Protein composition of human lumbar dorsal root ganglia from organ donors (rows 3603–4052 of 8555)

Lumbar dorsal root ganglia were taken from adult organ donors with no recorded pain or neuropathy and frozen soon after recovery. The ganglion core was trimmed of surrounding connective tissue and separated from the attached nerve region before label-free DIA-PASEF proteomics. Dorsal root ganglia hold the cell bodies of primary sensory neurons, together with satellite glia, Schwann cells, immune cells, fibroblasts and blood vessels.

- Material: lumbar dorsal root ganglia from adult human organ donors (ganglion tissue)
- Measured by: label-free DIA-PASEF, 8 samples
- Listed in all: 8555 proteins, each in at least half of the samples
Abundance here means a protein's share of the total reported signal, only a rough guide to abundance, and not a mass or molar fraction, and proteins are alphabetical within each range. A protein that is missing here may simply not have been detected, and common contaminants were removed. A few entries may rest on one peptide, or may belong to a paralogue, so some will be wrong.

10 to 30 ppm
Gene	Protein
AACS	Acetoacetyl-CoA synthetase
AAR2	Protein AAR2 homolog
AARSD1	Alanyl-tRNA editing protein Aarsd1
ABCB7	Iron-sulfur clusters transporter ABCB7, mitochondrial
ABCC1	Multidrug resistance-associated protein 1
ACADL	Long-chain specific acyl-CoA dehydrogenase, mitochondrial
ACAP2	Arf-GAP with coiled-coil, ANK repeat and PH domain-containing protein 2
ACSBG1	Long-chain-fatty-acid--CoA ligase ACSBG1
ACSF2	Medium-chain acyl-CoA ligase ACSF2, mitochondrial
ADCY3	Adenylate cyclase type 3
ADH1C	Alcohol dehydrogenase 1C
ADSL	Adenylosuccinate lyase
AGPAT3	1-acyl-sn-glycerol-3-phosphate acyltransferase gamma
AHR	Aryl hydrocarbon receptor
AK8	Adenylate kinase 8
ALDH1L1	Cytosolic 10-formyltetrahydrofolate dehydrogenase
ALG11	GDP-Man:Man(3)GlcNAc(2)-PP-Dol alpha-1,2-mannosyltransferase
AMPD1	AMP deaminase 1
ANKMY2	Ankyrin repeat and MYND domain-containing protein 2
ANKRD17	Ankyrin repeat domain-containing protein 17
AOX1	Aldehyde oxidase
APIP	Methylthioribulose-1-phosphate dehydratase
APLP2	Amyloid beta precursor like protein 2
ARFGAP2	ADP-ribosylation factor GTPase-activating protein 2
ARFGEF3	Brefeldin A-inhibited guanine nucleotide-exchange protein 3
ARHGAP10	Rho GTPase-activating protein 10
ARHGEF16	Rho guanine nucleotide exchange factor 16
ARMT1	Damage-control phosphatase ARMT1
ARSL	Arylsulfatase L
ASAP2	Arf-GAP with SH3 domain, ANK repeat and PH domain-containing protein 2
ATP9A	Probable phospholipid-transporting ATPase IIA
ATXN2	Ataxin-2
ATXN3	Ataxin-3
AXL	Tyrosine-protein kinase receptor UFO
BCAN	Brevican core protein
BORCS5	BLOC-1-related complex subunit 5
BORCS6	BLOC-1-related complex subunit 6
BPHL	Serine hydrolase BPHL
BTN3A3	Butyrophilin subfamily 3 member A3
BZW2	eIF5-mimic protein 1
C12orf29	
C1RL	Complement C1r subcomponent-like protein
CALB1	Calbindin
CALHM5	Calcium homeostasis modulator protein 5
CAMK1D	Calcium/calmodulin-dependent protein kinase type 1D
CARD19	Caspase recruitment domain-containing protein 19
CARM1	Histone-arginine methyltransferase CARM1
CARS2	Probable cysteine--tRNA ligase, mitochondrial
CASKIN2	Caskin-2
CBL	E3 ubiquitin-protein ligase CBL
CCDC47	PAT complex subunit CCDC47
CD109	CD109 antigen
CD200	OX-2 membrane glycoprotein
CD248	Endosialin
CD2BP2	CD2 antigen cytoplasmic tail-binding protein 2
CD46	Membrane cofactor protein
CD55	Complement decay-accelerating factor
CD82	CD82 antigen
CDC42EP4	Cdc42 effector protein 4
CDKN2AIP	CDKN2A-interacting protein
CELF2	CUGBP Elav-like family member 2
CEP350	Centrosome-associated protein 350
CERS1	Ceramide synthase 1
CERT1	Ceramide transfer protein
CFAP20	Cilia- and flagella-associated protein 20
CFDP1	Craniofacial development protein 1
CFHR5	Complement factor H-related protein 5
CHAMP1	Chromosome alignment-maintaining phosphoprotein 1
CHD3	Chromodomain-helicase-DNA-binding protein 3
CHKB	Choline/ethanolamine kinase
CHTOP	Chromatin target of PRMT1 protein
CKM	Creatine kinase M-type
CLCN6	H(+)/Cl(-) exchange transporter 6
CLGN	Calmegin
CLVS2	Clavesin-2
CMTM3	CKLF-like MARVEL transmembrane domain-containing protein 3
CMTR1	Cap-specific mRNA (nucleoside-2'-O-)-methyltransferase 1
CNOT1	CCR4-NOT transcription complex subunit 1
CNOT3	CCR4-NOT transcription complex subunit 3
CNPY4	Protein canopy homolog 4
CNTN2	Contactin-2
COG4	Conserved oligomeric Golgi complex subunit 4
COG5	Conserved oligomeric Golgi complex subunit 5
COL5A3	Collagen alpha-3(V) chain
COMMD1	COMM domain-containing protein 1
COMMD5	COMM domain-containing protein 5
COQ7	NADPH-dependent 3-demethoxyubiquinone 3-hydroxylase, mitochondrial
COQ9	Ubiquinone biosynthesis protein COQ9, mitochondrial
COX16	Cytochrome c oxidase assembly protein COX16 homolog, mitochondrial
COX7A2L	Cytochrome c oxidase subunit 7A2-like, mitochondrial
CPM	Carboxypeptidase M
CPSF4	Cleavage and polyadenylation specificity factor subunit 4
CRABP2	Cellular retinoic acid-binding protein 2
CSF1R	Macrophage colony-stimulating factor 1 receptor
CSNK1D	Casein kinase I isoform delta
CSNK1G1	Casein kinase I isoform gamma-1
CSTF3	Cleavage stimulation factor subunit 3
CTIF	CBP80/20-dependent translation initiation factor
CTSF	Cathepsin F
CUL2	Cullin-2
CUL4A	Cullin-4A
CUL4B	Cullin-4B
CYP20A1	Cytochrome P450 20A1
DAB2	Disabled homolog 2
DCAF7	DDB1- and CUL4-associated factor 7
DCK	Deoxycytidine kinase
DCTN6	Dynactin subunit 6
DDHD2	Triacylglycerol hydrolase DDHD2
DDX18	ATP-dependent RNA helicase DDX18
DDX21	Nucleolar RNA helicase 2
DDX60	Probable ATP-dependent RNA helicase DDX60
DHODH	Dihydroorotate dehydrogenase (quinone), mitochondrial
DHRS3	Short-chain dehydrogenase/reductase 3
DHRS7B	Dehydrogenase/reductase SDR family member 7B
DHTKD1	2-oxoadipate dehydrogenase complex component E1
DHX35	Probable ATP-dependent RNA helicase DHX35
DHX36	ATP-dependent DNA/RNA helicase DHX36
DIRAS2	GTP-binding protein Di-Ras2
DLGAP4	Disks large-associated protein 4
DMAC2L	ATP synthase subunit s, mitochondrial
DOCK2	Dedicator of cytokinesis protein 2
DPM3	Dolichol-phosphate mannosyltransferase subunit 3
DPP4	Dipeptidyl peptidase 4
DPYD	Dihydropyrimidine dehydrogenase [NADP(+)]
EGLN1	Egl nine homolog 1
EIF2B2	Translation initiation factor eIF2B subunit beta
ELMOD2	ELMO domain-containing protein 2
ELP1	Elongator complex protein 1
ELP5	Elongator complex protein 5
EMC10	ER membrane protein complex subunit 10
EMP3	Epithelial membrane protein 3
ENPP1	Ectonucleotide pyrophosphatase/phosphodiesterase family member 1
ERAP2	Endoplasmic reticulum aminopeptidase 2
ERBB3	Receptor tyrosine-protein kinase erbB-3
EXOSC6	Exosome complex component MTR3
FADS3	Fatty acid desaturase 3
FAM114A2	Protein FAM114A2
FBP2	Fructose-1,6-bisphosphatase isozyme 2
FBXO22	F-box only protein 22
FCER1G	High affinity immunoglobulin epsilon receptor subunit gamma
FCGR1A	High affinity immunoglobulin gamma Fc receptor I
FHIP2A	FHF complex subunit HOOK interacting protein 2A
FIBP	Acidic fibroblast growth factor intracellular-binding protein
FLRT2	Leucine-rich repeat transmembrane protein FLRT2
FMO1	Flavin-containing monooxygenase 1
FREM2	FRAS1-related extracellular matrix protein 2
FRY	Protein furry homolog
FTO	Alpha-ketoglutarate-dependent dioxygenase FTO
FUCA2	Plasma alpha-L-fucosidase
FYTTD1	UAP56-interacting factor
GAL3ST4	Galactose-3-O-sulfotransferase 4
GALE	UDP-glucose 4-epimerase
GALK2	N-acetylgalactosamine kinase
GATB	Glutamyl-tRNA(Gln) amidotransferase subunit B, mitochondrial
GET1	Guided entry of tail-anchored proteins factor 1
GGA1	ADP-ribosylation factor-binding protein GGA1
GGT7	Glutathione hydrolase 7
GHDC	GH3 domain-containing protein
GIGYF2	GRB10-interacting GYF protein 2
GJA1	Gap junction alpha-1 protein
GOPC	Golgi-associated PDZ and coiled-coil motif-containing protein
GORASP1	Golgi reassembly-stacking protein 1
GOSR2	Golgi SNAP receptor complex member 2
GPD1	Glycerol-3-phosphate dehydrogenase [NAD(+)], cytoplasmic
GPX8	Probable glutathione peroxidase 8
GRAMD1B	Protein Aster-B
GSTM5	Glutathione S-transferase Mu 5
GTF2F2	General transcription factor IIF subunit 2
GTPBP1	GTP-binding protein 1
GZMM	Granzyme M
HACD2	Very-long-chain (3R)-3-hydroxyacyl-CoA dehydratase 2
HBS1L	HBS1-like protein
HCCS	Holocytochrome c-type synthase
HDHD5	Haloacid dehalogenase-like hydrolase domain-containing 5
HECTD1	E3 ubiquitin-protein ligase HECTD1
HECTD3	E3 ubiquitin-protein ligase HECTD3
HID1	Protein HID1
HINT3	Adenosine 5'-monophosphoramidase HINT3
HIRIP3	HIRA-interacting protein 3
HLA-DQB1	HLA class II histocompatibility antigen, DQ beta 1 chain
HMGN5	High mobility group nucleosome-binding domain-containing protein 5
HSD17B8	(3R)-3-hydroxyacyl-CoA dehydrogenase
HSPA13	Heat shock 70 kDa protein 13
HSPA14	Heat shock 70 kDa protein 14
HTRA1	Serine protease HTRA1
HTRA2	Serine protease HTRA2, mitochondrial
IFT27	Intraflagellar transport protein 27 homolog
IGF2BP1	Insulin-like growth factor 2 mRNA-binding protein 1
IGF2BP2	Insulin-like growth factor 2 mRNA-binding protein 2
IGHV1-69	Immunoglobulin heavy variable 1-69
IGHV4-30-2	Immunoglobulin heavy variable 4-30-2
IGLV1-36	Immunoglobulin lambda variable 1-36
IGLV2-23	Immunoglobulin lambda variable 2-23
IGLV3-19	Immunoglobulin lambda variable 3-19
IK	Protein Red
INPP5A	Inositol polyphosphate-5-phosphatase A
IPO4	Importin-4
IQSEC3	IQ motif and SEC7 domain-containing protein 3
ISCA1	Iron-sulfur cluster assembly 1 homolog, mitochondrial
ITGA4	Integrin alpha-4
ITGB5	Integrin beta-5
ITM2B	Integral membrane protein 2B
JAGN1	Protein jagunal homolog 1
KANK1	KN motif and ankyrin repeat domain-containing protein 1
KIDINS220	Kinase D-interacting substrate of 220 kDa
KIRREL1	Kin of IRRE-like protein 1
KMT2D	Histone-lysine N-methyltransferase 2D
KPNA4	Importin subunit alpha-3
KPNA5	Importin subunit alpha-6
KRTCAP2	Dolichyl-diphosphooligosaccharide--protein glycosyltransferase subunit KCP2
LACTB	Serine beta-lactamase-like protein LACTB, mitochondrial
LAMTOR5	Ragulator complex protein LAMTOR5
LARP7	La-related protein 7
LDAH	Lipid droplet-associated hydrolase
LDHD	Probable D-lactate dehydrogenase, mitochondrial
LMBRD1	Lysosomal cobalamin transport escort protein LMBD1
LPCAT1	Lysophosphatidylcholine acyltransferase 1
LPCAT4	Lysophospholipid acyltransferase LPCAT4
LRRFIP2	Leucine-rich repeat flightless-interacting protein 2
LRSAM1	E3 ubiquitin-protein ligase LRSAM1
LSM1	U6 snRNA-associated Sm-like protein LSm1
LSM14A	Protein LSM14 homolog A
LYPLA2	Acyl-protein thioesterase 2
MAGI1	Membrane-associated guanylate kinase, WW and PDZ domain-containing protein 1
MAIP1	m-AAA protease-interacting protein 1, mitochondrial
MAN2A2	Alpha-mannosidase 2x
MANF	Mesencephalic astrocyte-derived neurotrophic factor
MAPK14	Mitogen-activated protein kinase 14
MAZ	Myc-associated zinc finger protein
MFF	Mitochondrial fission factor
MGAT1	Alpha-1,3-mannosyl-glycoprotein 2-beta-N-acetylglucosaminyltransferase
MIA3	Transport and Golgi organization protein 1 homolog
MICU1	Calcium uptake protein 1, mitochondrial
MINDY3	Ubiquitin carboxyl-terminal hydrolase MINDY-3
MIOS	GATOR2 complex protein MIOS
MMP14	Matrix metalloproteinase-14
MMP2	72 kDa type IV collagenase
MOB2	MOB kinase activator 2
MOCS2	
MOSPD2	Motile sperm domain-containing protein 2
MPG	DNA-3-methyladenine glycosylase
MRI1	Methylthioribose-1-phosphate isomerase
MRPL1	Large ribosomal subunit protein uL1m
MRPL3	Large ribosomal subunit protein uL3m
MRPL37	Large ribosomal subunit protein mL37
MRPL38	Large ribosomal subunit protein mL38
MRPL46	Large ribosomal subunit protein mL46
MRPL55	Large ribosomal subunit protein mL55
MRPL57	Large ribosomal subunit protein mL63
MRPS10	Small ribosomal subunit protein uS10m
MRPS17	Small ribosomal subunit protein uS17m
MRPS36	
MRPS9	Small ribosomal subunit protein uS9m
MT-ND1	NADH-ubiquinone oxidoreductase chain 1
MTRES1	Mitochondrial transcription rescue factor 1
NAGLU	Alpha-N-acetylglucosaminidase
NAT10	RNA cytidine acetyltransferase
NBN	Nibrin
NCF2	Neutrophil cytosol factor 2
NDUFAB1	Acyl carrier protein, mitochondrial
NECAB1	N-terminal EF-hand calcium-binding protein 1
NEDD8	Ubiquitin-like protein NEDD8
NEK6	Serine/threonine-protein kinase Nek6
NEXN	Nexilin
NFIB	Nuclear factor 1 B-type
NOL3	Nucleolar protein 3
NOS1	Nitric oxide synthase 1
NRAS	GTPase NRas
NRP1	Neuropilin-1
NUAK1	NUAK family SNF1-like kinase 1
NUDT14	Uridine diphosphate glucose pyrophosphatase NUDT14
NUP107	Nuclear pore complex protein Nup107
NUP214	Nuclear pore complex protein Nup214
NXF1	Nuclear RNA export factor 1
OCIAD2	OCIA domain-containing protein 2
OCLN	Occludin
OCRL	Inositol polyphosphate 5-phosphatase OCRL
OGT	UDP-N-acetylglucosamine--peptide N-acetylglucosaminyltransferase 110 kDa subunit
OTUD6B	Deubiquitinase OTUD6B
P3H1	Prolyl 3-hydroxylase 1
PAK4	Serine/threonine-protein kinase PAK 4
PARP4	Protein mono-ADP-ribosyltransferase PARP4
PCDH1	Protocadherin-1
PCTP	Phosphatidylcholine transfer protein
PDCL	Phosducin-like protein
PEX11B	Peroxisomal membrane protein 11B
PFKFB3	6-phosphofructo-2-kinase/fructose-2,6-bisphosphatase 3
PGLYRP2	N-acetylmuramoyl-L-alanine amidase
PHC2	Polyhomeotic-like protein 2
PHF24	PHD finger protein 24
PHLDA2	Pleckstrin homology-like domain family A member 2
PI16	Peptidase inhibitor 16
PIK3C2A	Phosphatidylinositol 4-phosphate 3-kinase C2 domain-containing subunit alpha
PIN4	Peptidyl-prolyl cis-trans isomerase NIMA-interacting 4
PIP4K2C	Phosphatidylinositol 5-phosphate 4-kinase type-2 gamma
PIP4P1	Type 1 phosphatidylinositol 4,5-bisphosphate 4-phosphatase
PLA2G15	Lysosomal phospholipase A and acyltransferase
PLCB1	1-phosphatidylinositol 4,5-bisphosphate phosphodiesterase beta-1
PLCG2	1-phosphatidylinositol 4,5-bisphosphate phosphodiesterase gamma-2
PLVAP	Plasmalemma vesicle-associated protein
PNPLA8	Calcium-independent phospholipase A2-gamma
POFUT2	GDP-fucose protein O-fucosyltransferase 2
POLR2B	DNA-directed RNA polymerase II subunit RPB2
POLR2C	DNA-directed RNA polymerase II subunit RPB3
PPCS	Phosphopantothenate--cysteine ligase
PPFIA1	Liprin-alpha-1
PPIL3	Peptidyl-prolyl cis-trans isomerase-like 3
PPP6R1	Serine/threonine-protein phosphatase 6 regulatory subunit 1
PPP6R3	Serine/threonine-protein phosphatase 6 regulatory subunit 3
PREX1	Phosphatidylinositol 3,4,5-trisphosphate-dependent Rac exchanger 1 protein
PRKACB	cAMP-dependent protein kinase catalytic subunit beta
PRKAR1B	cAMP-dependent protein kinase type I-beta regulatory subunit
PRKAR2B	cAMP-dependent protein kinase type II-beta regulatory subunit
PRKCB	Protein kinase C beta type
PRKCQ	Protein kinase C theta type
PRPF40A	Pre-mRNA-processing factor 40 homolog A
PRPF4B	
PRRC2C	Protein PRRC2C
PTCD3	Small ribosomal subunit protein mS39
PTGES2	Prostaglandin E synthase 2
PTGS1	Prostaglandin G/H synthase 1
PTPN1	Tyrosine-protein phosphatase non-receptor type 1
PTPN13	Tyrosine-protein phosphatase non-receptor type 13
QTRT1	Queuine tRNA-ribosyltransferase catalytic subunit 1
RAB2B	Ras-related protein Rab-2B
RAB33A	Ras-related protein Rab-33A
RABEP1	Rab GTPase-binding effector protein 1
RAP1GAP	Rap1 GTPase-activating protein 1
RAP2C	Ras-related protein Rap-2c
RBM10	
RBM22	Pre-mRNA-splicing factor RBM22
RECK	Reversion-inducing cysteine-rich protein with Kazal motifs
REEP3	Receptor expression-enhancing protein 3
RFC2	Replication factor C subunit 2
RGS10	Regulator of G-protein signaling 10
RHBDD2	Rhomboid domain-containing protein 2
RNF14	E3 ubiquitin-protein ligase RNF14
RNF170	E3 ubiquitin-protein ligase RNF170
RNF214	RING finger protein 214
RNF31	E3 ubiquitin-protein ligase RNF31
RRM2	Ribonucleoside-diphosphate reductase subunit M2
SART1	U4/U6.U5 tri-snRNP-associated protein 1
SBF2	Myotubularin-related protein 13
SCFD2	Sec1 family domain-containing protein 2
SCYL1	N-terminal kinase-like protein
SCYL2	SCY1-like protein 2
SDF4	45 kDa calcium-binding protein
SDHC	Succinate dehydrogenase cytochrome b560 subunit, mitochondrial
SDHD	Succinate dehydrogenase [ubiquinone] cytochrome b small subunit, mitochondrial
SDSL	Serine dehydratase-like
SEC24A	Protein transport protein Sec24A
SEC61A2	Protein transport protein Sec61 subunit alpha isoform 2
SEC63	Translocation protein SEC63 homolog
SELENOW	Selenoprotein W
SETD3	Actin-histidine N-methyltransferase
SGSH	N-sulphoglucosamine sulphohydrolase
SH3D19	SH3 domain-containing protein 19
SHTN1	Shootin-1
SLC12A4	Solute carrier family 12 member 4
SLC12A7	Solute carrier family 12 member 7
SLC25A10	Mitochondrial dicarboxylate carrier
SLC25A46	Mitochondrial outer membrane protein SLC25A46
SLC2A14	Solute carrier family 2, facilitated glucose transporter member 14
SLC35F6	Solute carrier family 35 member F6
SLC4A11	Solute carrier family 4 member 11
SLFN5	Schlafen family member 5
SLTM	SAFB-like transcription modulator
SMAD4	Mothers against decapentaplegic homolog 4
SMARCD1	SWI/SNF-related matrix-associated actin-dependent regulator of chromatin subfamily D member 1
SNF8	Vacuolar-sorting protein SNF8
SNRPB2	U2 small nuclear ribonucleoprotein B''
SNX15	Sorting nexin-15
SNX25	Sorting nexin-25
SPIRE1	Protein spire homolog 1
SPRYD7	SPRY domain-containing protein 7
SRGAP2	SLIT-ROBO Rho GTPase-activating protein 2
SRSF10	Serine/arginine-rich splicing factor 10
SSH3	Protein phosphatase Slingshot homolog 3
STARD3NL	STARD3 N-terminal-like protein
STAU2	Double-stranded RNA-binding protein Staufen homolog 2
STK3	Serine/threonine-protein kinase 3
STK38	Serine/threonine-protein kinase 38
STK38L	Serine/threonine-protein kinase 38-like
SUGP2	SURP and G-patch domain-containing protein 2
SULT4A1	Sulfotransferase 4A1
SUPV3L1	ATP-dependent RNA helicase SUPV3L1, mitochondrial
SYNE2	Nesprin-2
SYNE3	Nesprin-3
SYNGR3	Synaptogyrin-3
TAF15	TATA-binding protein-associated factor 2N
TBCEL	Tubulin-specific chaperone cofactor E-like protein
TBRG4	FAST kinase domain-containing protein 4
TCOF1	Treacle protein
TENM2	Teneurin-2
THOC1	THO complex subunit 1
THTPA	Thiamine-triphosphatase
TIGAR	Fructose-2,6-bisphosphatase TIGAR
TLE2	Transducin-like enhancer protein 2
TM9SF1	Transmembrane 9 superfamily member 1
TMEM214	Transmembrane protein 214
TMEM41A	Transmembrane protein 41A
TMEM68	DGAT1/2-independent enzyme synthesizing storage lipids
TMEM70	Transmembrane protein 70, mitochondrial
TOMM40L	Mitochondrial import receptor subunit TOM40B
TOP1MT	DNA topoisomerase I, mitochondrial
TP53BP1	TP53-binding protein 1
TRAM1	Translocating chain-associated membrane protein 1
TRAPPC9	Trafficking protein particle complex subunit 9
TRIM23	E3 ubiquitin-protein ligase TRIM23
TRIM3	Tripartite motif-containing protein 3
TRIP6	Thyroid receptor-interacting protein 6
TSC2	Tuberin
TSC22D4	TSC22 domain family protein 4
TTC38	Tetratricopeptide repeat protein 38
TUBA8	Tubulin alpha-8 chain
TUBGCP2	Gamma-tubulin complex component 2
TUBGCP3	Gamma-tubulin complex component 3
TUBGCP4	Gamma-tubulin complex component 4
TXLNA	Alpha-taxilin
U2SURP	U2 snRNP-associated SURP motif-containing protein
UBE3C	Ubiquitin-protein ligase E3C
UBL4A	Ubiquitin-like protein 4A
UNC119	Protein unc-119 homolog A
USP11	Ubiquitin carboxyl-terminal hydrolase 11
USP15	Ubiquitin carboxyl-terminal hydrolase 15
USP39	Ubiquitin carboxyl-terminal hydrolase 39
VAMP5	Vesicle-associated membrane protein 5
VAV1	Proto-oncogene vav
VCPIP1	Deubiquitinating protein VCPIP1
VKORC1L1	Vitamin K epoxide reductase complex subunit 1-like protein 1
VPS18	Vacuolar protein sorting-associated protein 18 homolog
VTI1B	Vesicle transport through interaction with t-SNAREs homolog 1B
WASHC2A	WASH complex subunit 2A
WBP11	WW domain-binding protein 11
WDR11	WD repeat-containing protein 11
WDR13	WD repeat-containing protein 13
WDR47	WD repeat-containing protein 47
WDR7	WD repeat-containing protein 7
WNK1	Serine/threonine-protein kinase WNK1
XPC	DNA repair protein complementing XP-C cells
XPO4	Exportin-4
YARS2	Tyrosine--tRNA ligase, mitochondrial
YIPF4	Protein YIPF4
YTHDC1	YTH domain-containing protein 1
YTHDF3	YTH domain-containing family protein 3
ZC2HC1A	Zinc finger C2HC domain-containing protein 1A
ZDHHC17	Palmitoyltransferase ZDHHC17
ZNF185	Zinc finger protein 185
ZNF207	BUB3-interacting and GLEBS motif-containing protein ZNF207
ZZEF1	Zinc finger ZZ-type and EF-hand domain-containing protein 1